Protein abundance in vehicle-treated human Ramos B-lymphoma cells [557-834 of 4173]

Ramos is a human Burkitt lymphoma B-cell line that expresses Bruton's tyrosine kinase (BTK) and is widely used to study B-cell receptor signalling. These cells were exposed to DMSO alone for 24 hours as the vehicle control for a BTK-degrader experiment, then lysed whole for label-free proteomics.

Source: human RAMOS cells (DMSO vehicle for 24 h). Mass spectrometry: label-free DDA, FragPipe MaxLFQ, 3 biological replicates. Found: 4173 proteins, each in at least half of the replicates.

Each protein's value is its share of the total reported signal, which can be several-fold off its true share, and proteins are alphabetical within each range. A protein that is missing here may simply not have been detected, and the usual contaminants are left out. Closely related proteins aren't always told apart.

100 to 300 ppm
ABCF2 (ATP-binding cassette sub-family F member 2)
ACADM (Medium-chain specific acyl-CoA dehydrogenase, mitochondrial)
ACTR1A (Alpha-centractin)
ADH5 (Alcohol dehydrogenase class-3)
ADSL (Adenylosuccinate lyase)
AGPS (Alkyldihydroxyacetonephosphate synthase, peroxisomal)
AIFM1 (Apoptosis-inducing factor 1, mitochondrial)
AIMP1 (Aminoacyl tRNA synthase complex-interacting multifunctional protein 1)
AIMP2 (Aminoacyl tRNA synthase complex-interacting multifunctional protein 2)
ALDH2 (Aldehyde dehydrogenase, mitochondrial)
ALOX5AP (Arachidonate 5-lipoxygenase-activating protein)
ANXA2 (Annexin A2)
AP1B1 (AP-1 complex subunit beta-1)
AP2B1 (AP-2 complex subunit beta)
APRT (Adenine phosphoribosyltransferase)
ATP2A2 (Sarcoplasmic/endoplasmic reticulum calcium ATPase 2)
ATP5MJ (ATP synthase F(0) complex subunit j, mitochondrial)
ATP5MK (ATP synthase F(0) complex subunit k, mitochondrial)
ATP6V1A (V-type proton ATPase catalytic subunit A)
BCAP31 (B-cell receptor-associated protein 31)
BLVRB (Flavin reductase (NADPH))
BOLA2 (BolA-like protein 2)
BPNT1 (3'(2'),5'-bisphosphate nucleotidase 1)
BRI3BP (BRI3-binding protein)
BSG (Basigin)
BUB3 (Mitotic checkpoint protein BUB3)
CALU (Calumenin)
CAPRIN1 (Caprin-1)
CARS1 (Cysteine--tRNA ligase, cytoplasmic)
CBSL (Cystathionine beta-synthase-like protein)
CBX5 (Chromobox protein homolog 5)
CCAR2 (Cell cycle and apoptosis regulator protein 2)
CD81 (CD81 antigen)
CDK1 (Cyclin-dependent kinase 1)
CHAMP1 (Chromosome alignment-maintaining phosphoprotein 1)
CHCHD3 (MICOS complex subunit MIC19)
CHTOP (Chromatin target of PRMT1 protein)
CIRBP (Cold-inducible RNA-binding protein)
CKAP4 (Cytoskeleton-associated protein 4)
CLINT1 (Clathrin interactor 1)
CLTA (Clathrin light chain A)
CNDP2 (Cytosolic non-specific dipeptidase)
COG1 (Conserved oligomeric Golgi complex subunit 1)
COPB2 (Coatomer subunit beta')
COPS2 (COP9 signalosome complex subunit 2)
COX5B (Cytochrome c oxidase subunit 5B, mitochondrial)
CPSF6 (Cleavage and polyadenylation specificity factor subunit 6)
CPSF7 (Cleavage and polyadenylation specificity factor subunit 7)
CSDE1 (Cold shock domain-containing protein E1)
CSK (Tyrosine-protein kinase CSK)
CSRP1 (Cysteine and glycine-rich protein 1)
CTPS1 (CTP synthase 1)
CYB5R1 (NADH-cytochrome b5 reductase 1)
CYB5R3 (NADH-cytochrome b5 reductase 3)
CYC1 (Cytochrome c1, heme protein, mitochondrial)
DCXR (L-xylulose reductase)
DDT (D-dopachrome decarboxylase)
DDX3X (ATP-dependent RNA helicase DDX3X)
DECR1 (2,4-dienoyl-CoA reductase [(3E)-enoyl-CoA-producing], mitochondrial)
DENR (Density-regulated protein)
DNAJA2 (DnaJ homolog subfamily A member 2)
DNAJB11 (DnaJ homolog subfamily B member 11)
DNAJC8 (DnaJ homolog subfamily C member 8)
DNMT1 (DNA (cytosine-5)-methyltransferase 1)
DPP3 (Dipeptidyl peptidase 3)
DPYSL2 (Dihydropyrimidinase-related protein 2)
DRG1 (Developmentally-regulated GTP-binding protein 1)
DYNLL2 (Dynein light chain 2, cytoplasmic)
EDF1 (Endothelial differentiation-related factor 1)
EFTUD2 (116 kDa U5 small nuclear ribonucleoprotein component)
EHD1 (EH domain-containing protein 1)
EIF1AX (Eukaryotic translation initiation factor 1A, X-chromosomal)
EIF2A (Eukaryotic translation initiation factor 2A)
EIF3D (Eukaryotic translation initiation factor 3 subunit D)
EIF3G (Eukaryotic translation initiation factor 3 subunit G)
EIF3H (Eukaryotic translation initiation factor 3 subunit H)
EIF3I (Eukaryotic translation initiation factor 3 subunit I)
EIF3J (Eukaryotic translation initiation factor 3 subunit J)
EIF3K (Eukaryotic translation initiation factor 3 subunit K)
EIF3L (Eukaryotic translation initiation factor 3 subunit L)
EIF3M (Eukaryotic translation initiation factor 3 subunit M)
EIF4B (Eukaryotic translation initiation factor 4B)
EIF4H (Eukaryotic translation initiation factor 4H)
EIF5B (Eukaryotic translation initiation factor 5B)
EIF6 (Eukaryotic translation initiation factor 6)
ELOB (Elongin-B)
ELOC (Elongin-C)
ELP2 (Elongator complex protein 2)
ENSA (Alpha-endosulfine)
ERO1A (ERO1-like protein alpha)
ERP29 (Endoplasmic reticulum resident protein 29)
ETF1 (Eukaryotic peptide chain release factor subunit 1)
ETFA (Electron transfer flavoprotein subunit alpha, mitochondrial)
FDFT1 (Squalene synthase)
FDXR (NADPH:adrenodoxin oxidoreductase, mitochondrial)
FKBP11 (Peptidyl-prolyl cis-trans isomerase FKBP11)
FKBP3 (Peptidyl-prolyl cis-trans isomerase FKBP3)
FKBP4 (Peptidyl-prolyl cis-trans isomerase FKBP4)
G3BP2 (Ras GTPase-activating protein-binding protein 2)
GABARAPL2 (Gamma-aminobutyric acid receptor-associated protein-like 2)
GCN1 (Stalled ribosome sensor GCN1)
GFPT1 (Glutamine--fructose-6-phosphate aminotransferase [isomerizing] 1)
GLO1 (Lactoylglutathione lyase)
GLRX3 (Glutaredoxin-3)
GLS (Glutaminase kidney isoform, mitochondrial)
GMPS (GMP synthase [glutamine-hydrolyzing])
GNB1 (Guanine nucleotide-binding protein G(I)/G(S)/G(T) subunit beta-1)
GNL1 (Guanine nucleotide-binding protein-like 1)
GRB2 (Growth factor receptor-bound protein 2)
GRHPR (Glyoxylate reductase/hydroxypyruvate reductase)
GSPT1 (Eukaryotic peptide chain release factor GTP-binding subunit ERF3A)
GSR (Glutathione reductase, mitochondrial)
GTPBP4 (GTP-binding protein 4)
HADHB (Trifunctional enzyme subunit beta, mitochondrial)
HARS1 (Histidine--tRNA ligase, cytoplasmic)
HCLS1 (Hematopoietic lineage cell-specific protein)
HLA-A (HLA class I histocompatibility antigen, A alpha chain)
HMGN1 (Non-histone chromosomal protein HMG-14)
HNRNPAB (Heterogeneous nuclear ribonucleoprotein A/B)
HNRNPUL1 (Heterogeneous nuclear ribonucleoprotein U-like protein 1)
HP1BP3 (Heterochromatin protein 1-binding protein 3)
HSPA1A (Heat shock 70 kDa protein 1A)
IARS1 (Isoleucine--tRNA ligase, cytoplasmic)
IDH1 (Isocitrate dehydrogenase [NADP] cytoplasmic)
IDH3A (Isocitrate dehydrogenase [NAD] subunit alpha, mitochondrial)
IFI16 (Gamma-interferon-inducible protein 16)
IGF2BP1 (Insulin-like growth factor 2 mRNA-binding protein 1)
IMMT (MICOS complex subunit MIC60)
IMPDH2 (Inosine-5'-monophosphate dehydrogenase 2)
IPO5 (Importin-5)
IPO7 (Importin-7)
KARS1 (Lysine--tRNA ligase)
KPNA2 (Importin subunit alpha-1)
LAMP1 (Lysosome-associated membrane glycoprotein 1)
LARP1 (La-related protein 1)
LDB1 (LIM domain-binding protein 1)
LSM4 (U6 snRNA-associated Sm-like protein LSm4)
LSM8 (U6 snRNA-associated Sm-like protein LSm8)
LSP1 (Lymphocyte-specific protein 1)
LYAR (Cell growth-regulating nucleolar protein)
LYRM7 (Complex III assembly factor LYRM7)
MAGOH (Protein mago nashi homolog)
MAP2K1 (Dual specificity mitogen-activated protein kinase kinase 1)
MAP4 (Microtubule-associated protein 4)
MBNL1 (Muscleblind-like protein 1)
MCM7 (DNA replication licensing factor MCM7)
MED30 (Mediator of RNA polymerase II transcription subunit 30)
MS4A1 (B-lymphocyte antigen CD20)
MTDH (Protein LYRIC)
MTHFD1L (Monofunctional C1-tetrahydrofolate synthase, mitochondrial)
MTPN (Myotrophin)
NANS (N-acetylneuraminate-9-phosphate synthase)
NCAPD2 (Condensin complex subunit 1)
NCBP1 (Nuclear cap-binding protein subunit 1)
NDUFA13 (NADH dehydrogenase [ubiquinone] 1 alpha subcomplex subunit 13)
NDUFB11 (NADH dehydrogenase [ubiquinone] 1 beta subcomplex subunit 11, mitochondrial)
NHP2 (H/ACA ribonucleoprotein complex subunit 2)
NOLC1 (Nucleolar and coiled-body phosphoprotein 1)
NOP2 (28S rRNA (cytosine(4447)-C(5))-methyltransferase)
NOP56 (Nucleolar protein 56)
NOP58 (Nucleolar protein 58)
NUDT5 (ADP-sugar pyrophosphatase)
NUP210 (Nuclear pore membrane glycoprotein 210)
NUTF2 (Nuclear transport factor 2)
OTUB1 (Ubiquitin thioesterase OTUB1)
PABPC4 (Polyadenylate-binding protein 4)
PABPN1 (Polyadenylate-binding protein 2)
PCNP (PEST proteolytic signal-containing nuclear protein)
PDAP1 (28 kDa heat- and acid-stable phosphoprotein)
PDCD10 (Programmed cell death protein 10)
PDCD5 (Programmed cell death protein 5)
PDCD6IP (Programmed cell death 6-interacting protein)
PFKM (ATP-dependent 6-phosphofructokinase, muscle type)
PFKP (ATP-dependent 6-phosphofructokinase, platelet type)
PGLS (6-phosphogluconolactonase)
PHF5A (PHD finger-like domain-containing protein 5A)
PITPNB (Phosphatidylinositol transfer protein beta isoform)
PLCG2 (1-phosphatidylinositol 4,5-bisphosphate phosphodiesterase gamma-2)
PLIN3 (Perilipin-3)
PPIF (Peptidyl-prolyl cis-trans isomerase F, mitochondrial)
PPP1CB (Serine/threonine-protein phosphatase PP1-beta catalytic subunit)
PPP2R2A (Serine/threonine-protein phosphatase 2A 55 kDa regulatory subunit B alpha isoform)
PQBP1 (Polyglutamine-binding protein 1)
PRKACB (cAMP-dependent protein kinase catalytic subunit beta)
PRKCSH (Glucosidase 2 subunit beta)
PRMT1 (Protein arginine N-methyltransferase 1)
PRMT5 (Protein arginine N-methyltransferase 5)
PRPF8 (Pre-mRNA-processing-splicing factor 8)
PSMB6 (Proteasome subunit beta type-6)
PSMB7 (Proteasome subunit beta type-7)
PSMC4 (26S proteasome regulatory subunit 6B)
PSMC6 (26S proteasome regulatory subunit 10B)
PSMD1 (26S proteasome non-ATPase regulatory subunit 1)
PSMD12 (26S proteasome non-ATPase regulatory subunit 12)
PSMD3 (26S proteasome non-ATPase regulatory subunit 3)
PSMD8 (26S proteasome non-ATPase regulatory subunit 8)
PSMF1 (Proteasome inhibitor PI31 subunit)
PTPN23 (Tyrosine-protein phosphatase non-receptor type 23)
RAB1A (Ras-related protein Rab-1A)
RAB5C (Ras-related protein Rab-5C)
RAB8A (Ras-related protein Rab-8A)
RAC2 (Ras-related C3 botulinum toxin substrate 2)
RBBP4 (Histone-binding protein RBBP4)
RBM14 (RNA-binding protein 14)
RBM39 (RNA-binding protein 39)
RBM8A (RNA-binding protein 8A)
RCC1 (Regulator of chromosome condensation)
RECQL (ATP-dependent DNA helicase Q1)
REEP5 (Receptor expression-enhancing protein 5)
RNASEH2B (Ribonuclease H2 subunit B)
RNPS1 (RNA-binding protein with serine-rich domain 1)
RO60 (RNA-binding protein RO60)
RPA2 (Replication protein A 32 kDa subunit)
RPL18A (Large ribosomal subunit protein eL20)
RPS23 (Small ribosomal subunit protein uS12)
RSL1D1 (Ribosomal L1 domain-containing protein 1)
RTCB (RNA-splicing ligase RtcB homolog)
RTRAF (RNA transcription, translation and transport factor protein)
SAE1 (SUMO-activating enzyme subunit 1)
SCP2 (Sterol carrier protein 2)
SDHA (Succinate dehydrogenase [ubiquinone] flavoprotein subunit, mitochondrial)
SEC22B (Vesicle-trafficking protein SEC22b)
SEC23B (Protein transport protein Sec23B)
SEC31A (Protein transport protein Sec31A)
SEC61A1 (Protein transport protein Sec61 subunit alpha isoform 1)
SEPTIN9 (Septin-9)
SF1 (Splicing factor 1)
SF3A2 (Splicing factor 3A subunit 2)
SF3A3 (Splicing factor 3A subunit 3)
SF3B3 (Splicing factor 3B subunit 3)
SFXN1 (Sideroflexin-1)
SLC1A4 (Neutral amino acid transporter A)
SLC25A13 (Electrogenic aspartate/glutamate antiporter SLC25A13, mitochondrial)
SLC25A4 (ADP/ATP translocase 1)
SLC44A1 (Choline transporter-like protein 1)
SMARCA5 (SWI/SNF-related matrix-associated actin-dependent regulator of chromatin subfamily A member 5)
SNRNP200 (U5 small nuclear ribonucleoprotein 200 kDa helicase)
SNRPA1 (U2 small nuclear ribonucleoprotein A')
SNRPC (U1 small nuclear ribonucleoprotein C)
SNU13 (NHP2-like protein 1)
SOD1 (Superoxide dismutase [Cu-Zn])
SPCS2 (Signal peptidase complex subunit 2)
SPTBN1 (Spectrin beta chain, non-erythrocytic 1)
SRP72 (Signal recognition particle subunit SRP72)
SRRM2 (Serine/arginine repetitive matrix protein 2)
SSRP1 (FACT complex subunit SSRP1)
STRAP (Serine-threonine kinase receptor-associated protein)
STT3A (Dolichyl-diphosphooligosaccharide--protein glycosyltransferase subunit STT3A)
SUCLA2 (Succinate--CoA ligase [ADP-forming] subunit beta, mitochondrial)
SUCLG1 (Succinate--CoA ligase [ADP/GDP-forming] subunit alpha, mitochondrial)
SUMO1 (Small ubiquitin-related modifier 1)
SUPT16H (FACT complex subunit SPT16)
TARS1 (Threonine--tRNA ligase 1, cytoplasmic)
TCEA1 (Transcription elongation factor A protein 1)
THRAP3 (Thyroid hormone receptor-associated protein 3)
TIMM44 (Mitochondrial import inner membrane translocase subunit TIM44)
TMEM109 (Voltage-gated monoatomic cation channel TMEM109)
TMEM33 (Transmembrane protein 33)
TMEM87B (Transmembrane protein 87B)
TRNT1 (CCA tRNA nucleotidyltransferase 1, mitochondrial)
TSN (Translin)
TTLL12 (Tubulin--tyrosine ligase-like protein 12)
TUBGCP2 (Gamma-tubulin complex component 2)
TXNDC17 (Thioredoxin domain-containing protein 17)
TXNL1 (Thioredoxin-like protein 1)
UBA2 (SUMO-activating enzyme subunit 2)
UBTF (Nucleolar transcription factor 1)
UCHL3 (Ubiquitin carboxyl-terminal hydrolase isozyme L3)
UFM1 (Ubiquitin-fold modifier 1)
UGP2 (UTP--glucose-1-phosphate uridylyltransferase)
UPF1 (Regulator of nonsense transcripts 1)
UQCR10 (Cytochrome b-c1 complex subunit 9)
UQCRC1 (Cytochrome b-c1 complex subunit 1, mitochondrial)
UQCRFS1 (Cytochrome b-c1 complex subunit Rieske, mitochondrial)
USO1 (General vesicular transport factor p115)
VAPA (Vesicle-associated membrane protein-associated protein A)
VARS1 (Valine--tRNA ligase)
VTA1 (Vacuolar protein sorting-associated protein VTA1 homolog)